Drosophila melanogaster CG8202 (VPS35 endosomal protein sorting factor-like)

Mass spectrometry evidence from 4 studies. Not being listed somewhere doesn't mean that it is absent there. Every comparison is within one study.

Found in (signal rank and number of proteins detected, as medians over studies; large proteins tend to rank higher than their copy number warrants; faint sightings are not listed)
• prepupa [#2200 of 6900 (1 study)]
• larva [#2100 of 5000 (1 study)]

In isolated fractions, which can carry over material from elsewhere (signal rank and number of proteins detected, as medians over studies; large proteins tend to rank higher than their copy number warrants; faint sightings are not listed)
• S2 cells, lipid droplets [#1000 of 4100 (1 study)]

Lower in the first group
• P. entomophila infection (16 h) vs uninfected — dissected guts of adult female Drosophila melanogaster — 2.2-fold (n=5)

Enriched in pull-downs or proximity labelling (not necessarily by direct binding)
• MIM-Emerald pull-down vs yw control pull-down — anti-GFP pull-downs from salivary glands of third instar Drosophila melanogaster larvae — 4-fold (n=4)